Oatp33Ea (Solute carrier organic anion transporter family member), Drosophila melanogaster

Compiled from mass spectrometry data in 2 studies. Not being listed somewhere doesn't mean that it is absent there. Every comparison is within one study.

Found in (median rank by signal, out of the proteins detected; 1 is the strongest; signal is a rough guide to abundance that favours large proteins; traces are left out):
prepupa  no. 4400 of 6900 (1 study)

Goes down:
dissected guts of adult male Drosophila melanogaster | P. entomophila infection (6 h) vs uninfected | 1.5x (n=5)
dissected guts of adult male Drosophila melanogaster | P. entomophila infection (16 h) vs uninfected | 1.7x (n=5)
dissected guts of adult female Drosophila melanogaster | P. entomophila infection (16 h) vs uninfected | 1.9x (n=5)